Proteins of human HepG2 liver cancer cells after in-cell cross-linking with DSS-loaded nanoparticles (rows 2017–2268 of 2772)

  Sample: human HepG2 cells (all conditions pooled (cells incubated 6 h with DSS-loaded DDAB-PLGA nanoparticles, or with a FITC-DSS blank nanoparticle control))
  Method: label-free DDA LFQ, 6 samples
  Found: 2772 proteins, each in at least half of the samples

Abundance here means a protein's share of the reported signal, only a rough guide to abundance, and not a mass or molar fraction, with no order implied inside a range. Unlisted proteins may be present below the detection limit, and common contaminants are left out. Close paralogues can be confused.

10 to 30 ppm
Putative protein-lysine deacylase ABHD14B (ABHD14B); Phosphatidylserine lipase ABHD16A (ABHD16A); Abl interactor 1 (ABI1); Acetyl-CoA carboxylase 1 (ACACA); Acyl-CoA-binding domain-containing protein 5 (ACBD5); Cytosolic acyl coenzyme A thioester hydrolase (ACOT7); Low molecular weight phosphotyrosine protein phosphatase (ACP1); Activity-dependent neuroprotector homeobox protein (ADNP); ADP-dependent glucokinase (ADPGK); A-kinase anchor protein 8-like (AKAP8L); Aflatoxin B1 aldehyde reductase member 2 (AKR7A2); Anaphase-promoting complex subunit 7 (ANAPC7); Rabankyrin-5 (ANKFY1); Amyloid-beta precursor protein (APP); Adenine phosphoribosyltransferase (APRT); Rho guanine nucleotide exchange factor 2 (ARHGEF2); ADP-ribosylation factor-like protein 6-interacting protein 1 (ARL6IP1); Actin-related protein 2/3 complex subunit 5-like protein (ARPC5L); Endoplasmic reticulum transmembrane helix translocase (ATP13A1); Calcium-transporting ATPase type 2C member 1 (ATP2C1); V-type proton ATPase subunit S1 (ATP6AP1); V-type proton ATPase 116 kDa subunit a 1 (ATP6V0A1); V-type proton ATPase subunit G 1 (ATP6V1G1/ATP6V1G2); Bcl-2 homologous antagonist/killer (BAK1); BolA-like protein 2 (BOLA2); Golgi-resident adenosine 3',5'-bisphosphate 3'-phosphatase (BPNT2); Calpastatin (CAST).
Caveolae-associated protein 3 (CAVIN3); G2/mitotic-specific cyclin-B1 (CCNB1); Cyclin-L1 (CCNL1); Cytidine deaminase (CDA); Cdc42 effector protein 1 (CDC42EP1); Cyclin-dependent kinase 2 (CDK2); CDK5 regulatory subunit-associated protein 3 (CDK5RAP3); CCAAT/enhancer-binding protein beta (CEBPB); Major centromere autoantigen B (CENPB); Centromere protein F (CENPF); Cofilin-2 (CFL2); Chromosome alignment-maintaining phosphoprotein 1 (CHAMP1); Chromodomain-helicase-DNA-binding protein 2 (CHD2/CHD1); Serine/threonine-protein kinase Chk2 (CHEK2); Protein cholesin (CHLSN); Charged multivesicular body protein 4b (CHMP4B); COX assembly mitochondrial protein 2 homolog (CMC2); Protein canopy homolog 3 (CNPY3); Cytochrome c oxidase assembly factor 6 homolog (COA6); Collagen alpha-1(XII) chain (COL12A1); Coatomer subunit gamma-2 (COPG2); Copine-3 (CPNE3); Carnitine O-palmitoyltransferase 2, mitochondrial (CPT2); Crooked neck-like protein 1 (CRNKL1); Casein kinase I isoform alpha (CSNK1A1); Casein kinase I isoform epsilon (CSNK1E/CSNK1D); RNA polymerase II subunit A C-terminal domain phosphatase (CTDP1).
Lysosomal protective protein (CTSA); Dipeptidyl peptidase 1 (CTSC); Cullin-1 (CUL1); CWF19-like protein 1 (CWF19L1); NADH-cytochrome b5 reductase 1 (CYB5R1); Acyl-CoA-binding protein (DBI); DDB1- and CUL4-associated factor 7 (DCAF7); Probable ATP-dependent RNA helicase DDX20 (DDX20); ATP-dependent DNA helicase DDX31 (DDX31); Probable ATP-dependent RNA helicase DDX52 (DDX52); Dihydroorotate dehydrogenase (quinone), mitochondrial (DHODH); Dehydrogenase/reductase SDR family member 4 (DHRS4/DHRS4L1); Dehydrogenase/reductase SDR family member 7B (DHRS7B); 2-oxoadipate dehydrogenase complex component E1 (DHTKD1); ATP-dependent DNA/RNA helicase DHX36 (DHX36); ATP-dependent RNA helicase DHX8 (DHX8); Diablo IAP-binding mitochondrial protein (DIABLO); Dystrophin (DMD); DnaJ homolog subfamily C member 9 (DNAJC9); UDP-N-acetylglucosamine--dolichyl-phosphate N-acetylglucosaminephosphotransferase (DPAGT1); D-aminoacyl-tRNA deacylase 1 (DTD1); Enoyl-CoA delta isomerase 2 (ECI2); EF-hand domain-containing protein D2 (EFHD2); Histone-lysine N-methyltransferase EHMT2 (EHMT2); Translation initiation factor eIF2B subunit alpha (EIF2B1); ER membrane protein complex subunit 10 (EMC10); Endoglin (ENG).
Ergosterol biosynthetic protein 28 homolog (ERG28); Exosome complex component CSL4 (EXOSC1); Protein FAM50A (FAM50A/FAM50B); Pre-mRNA 3'-end-processing factor FIP1 (FIP1L1); Forkhead box protein K1 (FOXK1); Glucose-6-phosphatase 3 (G6PC3); Lysosomal alpha-glucosidase (GAA); Polypeptide N-acetylgalactosaminyltransferase 1 (GALNT1); Gem-associated protein 4 (GEMIN4); Vitamin K-dependent gamma-carboxylase (GGCX); PDZ domain-containing protein GIPC1 (GIPC1); Bifunctional UDP-N-acetylglucosamine 2-epimerase/N-acetylmannosamine kinase (GNE); Glucosamine-6-phosphate deaminase 1 (GNPDA1/GNPDA2); Golgi integral membrane protein 4 (GOLIM4); Golgi reassembly-stacking protein 2 (GORASP2); G patch domain-containing protein 4 (GPATCH4); G-patch domain and KOW motifs-containing protein (GPKOW); General transcription factor 3C polypeptide 1 (GTF3C1); General transcription factor 3C polypeptide 4 (GTF3C4); General transcription factor 3C polypeptide 5 (GTF3C5); Histidine--tRNA ligase, cytoplasmic (HARS1); Hepatoma-derived growth factor-related protein 2 (HDGFL2); Heme-binding protein 1 (HEBP1); Beta-hexosaminidase subunit alpha (HEXA); Estradiol 17-beta-dehydrogenase 11 (HSD17B11); Heat shock 70 kDa protein 13 (HSPA13); Hsp70-binding protein 1 (HSPBP1).
Serine protease HTRA1 (HTRA1); Intercellular adhesion molecule 1 (ICAM1); Insulin-degrading enzyme (IDE); Interferon-induced helicase C domain-containing protein 1 (IFIH1); U3 small nucleolar ribonucleoprotein protein IMP4 (IMP4); Integrator complex subunit 3 (INTS3); Inositol 1,4,5-trisphosphate-gated calcium channel ITPR3 (ITPR3); Alpha-ketoglutarate dehydrogenase component 4 (KGD4); Kinesin-like protein KIF2C (KIF2C); Lysine-rich nucleolar protein 1 (KNOP1); KRR1 small subunit processome component homolog (KRR1); Serine beta-lactamase-like protein LACTB, mitochondrial (LACTB); Endoribonuclease LACTB2 (LACTB2); Ragulator complex protein LAMTOR1 (LAMTOR1); Lysocardiolipin acyltransferase 1 (LCLAT1); Lanosterol synthase (LSS); Leucine zipper protein 1 (LUZP1); Lymphocyte antigen 6K (LY6K); Mitotic spindle assembly checkpoint protein MAD1 (MAD1L1); Endoplasmic reticulum mannosyl-oligosaccharide 1,2-alpha-mannosidase (MAN1B1); Dual specificity mitogen-activated protein kinase kinase 2 (MAP2K2); MARCKS-related protein (MARCKSL1); Mitochondrial antiviral-signaling protein (MAVS); Methylcrotonoyl-CoA carboxylase beta chain, mitochondrial (MCCC2); Calcium uniporter protein, mitochondrial (MCU); Methionine aminopeptidase 2 (METAP2); eEF1A lysine and N-terminal methyltransferase (METTL13).
Mitofusin-2 (MFN2); Major facilitator superfamily domain-containing protein 12 (MFSD12); Multiple myeloma tumor-associated protein 2 (MMTAG2); Mortality factor 4-like protein 1 (MORF4L1); Methylthioribose-1-phosphate isomerase (MRI1); Large ribosomal subunit protein uL13m (MRPL13); Large ribosomal subunit protein bL17m (MRPL17); Large ribosomal subunit protein uL22m (MRPL22); Large ribosomal subunit protein uL4m (MRPL4); Large ribosomal subunit protein mL48 (MRPL48); Large ribosomal subunit protein mL49 (MRPL49); Large ribosomal subunit protein mL53 (MRPL53); Large ribosomal subunit protein bL9m (MRPL9); Small ribosomal subunit protein uS17m (MRPS17); Small ribosomal subunit protein mS26 (MRPS26); Large ribosomal subunit protein mL65 (MRPS30); Small ribosomal subunit protein mS35 (MRPS35); Small ribosomal subunit protein uS5m (MRPS5); Small ribosomal subunit protein bS6m (MRPS6); Small ribosomal subunit protein uS7m (MRPS7); RNA-binding protein Musashi homolog 2 (MSI2); Myotrophin (MTPN); Condensin complex subunit 2 (NCAPH); Nuclear receptor coactivator 5 (NCOA5); NADH dehydrogenase [ubiquinone] 1 alpha subcomplex subunit 7 (NDUFA7); NADH dehydrogenase [ubiquinone] 1 beta subcomplex subunit 11, mitochondrial (NDUFB11); NADH dehydrogenase [ubiquinone] 1 beta subcomplex subunit 3 (NDUFB3).
NADH dehydrogenase [ubiquinone] 1 subunit C2, isoform 2 (NDUFC2-KCTD14/NDUFC2); NADH dehydrogenase [ubiquinone] flavoprotein 2, mitochondrial (NDUFV2); Negative elongation factor E (NELFE); Neudesin (NENF); Nuclear factor NF-kappa-B p100 subunit (NFKB2); Deaminated glutathione amidase (NIT1); Nardilysin (NRDC); NudC domain-containing protein 1 (NUDCD1); Nucleoporin NUP188 (NUP188); Ornithine aminotransferase, mitochondrial (OAT); Protein O-GlcNAcase (OGA); Protein kinase C and casein kinase substrate in neurons protein 2 (PACSIN2); Serine/threonine-protein kinase PAK 2 (PAK2); Poly(A)-specific ribonuclease PARN (PARN); Alpha-parvin (PARVA); Lymphokine-activated killer T-cell-originated protein kinase (PBK); Protein polybromo-1 (PBRM1); PCI domain-containing protein 2 (PCID2); Pericentriolar material 1 protein (PCM1); cGMP-inhibited 3',5'-cyclic phosphodiesterase 3A (PDE3A); PDZ and LIM domain protein 5 (PDLIM5); Protein pelota homolog (PELO); Peroxisomal membrane protein 11B (PEX11B); Pleckstrin homology-like domain family B member 2 (PHLDB2); Peptidyl-prolyl cis-trans isomerase NIMA-interacting 1 (PIN1); RNA-binding protein PNO1 (PNO1); Periphilin-1 (PPHLN1).
Peptidyl-prolyl cis-trans isomerase-like 3 (PPIL3); Serine/threonine-protein phosphatase PP1-gamma catalytic subunit (PPP1CC); Nuclear inhibitor of protein phosphatase 1 (PPP1R8); Serine/threonine-protein phosphatase 6 catalytic subunit (PPP6C); 5'-AMP-activated protein kinase catalytic subunit alpha-1 (PRKAA1); Pre-mRNA-splicing factor 38B (PRPF38B); Protein PRRC2A (PRRC2A); Serine protease 56 (PRSS56); Proteasome assembly chaperone 2 (PSMG2); Polypyrimidine tract-binding protein 3 (PTBP3); Tyrosine-protein phosphatase non-receptor type 2 (PTPN2); Ras-related protein Rab-5A (RAB5A); Ras-related protein Rab-9A (RAB9A); Ankycorbin (RAI14); Pre-mRNA-splicing factor RBM22 (RBM22); RNA-binding protein 27 (RBM27); RNA exonuclease 4 (REXO4); Regulator of microtubule dynamics protein 1 (RMDN1); mRNA cap guanine-N(7) methyltransferase (RNMT); Ribosomal protein S6 kinase alpha-3 (RPS6KA3); Ribonucleoside-diphosphate reductase subunit M2 (RRM2); Ribosomal RNA-processing protein 8 (RRP8); Stromal cell-derived factor 2-like protein 1 (SDF2L1); Sphingosine-1-phosphate lyase 1 (SGPL1); SH2 domain-containing protein 4A (SH2D4A); Endophilin-A2 (SH3GL1); Nucleotide exchange factor SIL1 (SIL1).
Natural resistance-associated macrophage protein 2 (SLC11A2); Solute carrier family 35 member F6 (SLC35F6); STE20-like serine/threonine-protein kinase (SLK); Small acidic protein (SMAP); 28S rRNA (uridine-N(3))-methyltransferase (SPOUT1); SPRY domain-containing protein 4 (SPRYD4); Signal transducer and activator of transcription 1-alpha/beta (STAT1); Syntaxin-6 (STX6); ATP-dependent RNA helicase SUPV3L1, mitochondrial (SUPV3L1); Surfeit locus protein 6 (SURF6); Switch-associated protein 70 (SWAP70); Synaptojanin-2-binding protein (SYNJ2BP); Dimethyladenosine transferase 1, mitochondrial (TFB1M); Transmembrane protein 205 (TMEM205); Transmembrane protein 245 (TMEM245); Transmembrane protein 256 (TMEM256); Thioredoxin-related transmembrane protein 2 (TMX2); TraB domain-containing protein (TRABD); E3 ubiquitin-protein ligase TRIM33 (TRIM33); Multifunctional methyltransferase subunit TRM112-like protein (TRMT112); Transformation/transcription domain-associated protein (TRRAP); Thiosulfate sulfurtransferase (TST); Gamma-tubulin complex component 3 (TUBGCP3); Thioredoxin domain-containing protein 17 (TXNDC17); Thymidylate synthase (TYMS); Ubiquitin carboxyl-terminal hydrolase 10 (USP10); U3 small nucleolar RNA-associated protein 25 homolog (UTP25).
Protein Wiz (WIZ); Pre-mRNA-splicing regulator WTAP (WTAP); DNA repair protein XRCC1 (XRCC1); Synaptobrevin homolog YKT6 (YKT6); Transcriptional repressor protein YY1 (YY1); Zinc finger CCCH domain-containing protein 11A (ZC3H11A); Zinc finger protein-like 1 (ZFPL1); BUB3-interacting and GLEBS motif-containing protein ZNF207 (ZNF207); Protein ZNRD2 (ZNRD2).